## Gallus gallus THBS4 – Uncharacterized protein [F1NBP0]

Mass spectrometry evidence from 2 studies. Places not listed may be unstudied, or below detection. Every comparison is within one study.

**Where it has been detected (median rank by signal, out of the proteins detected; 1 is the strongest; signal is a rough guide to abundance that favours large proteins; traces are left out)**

* chondrogenic micromass culture: #3400 of 5900 (1 study)
* brain: #3900 of 6300 (1 study)

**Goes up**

* chondrogenic micromass cultures from chicken embryonic limb bud chondroprogenitor cells; day 6 vs day 1 of chondrogenic culture: 2.5× (n=3)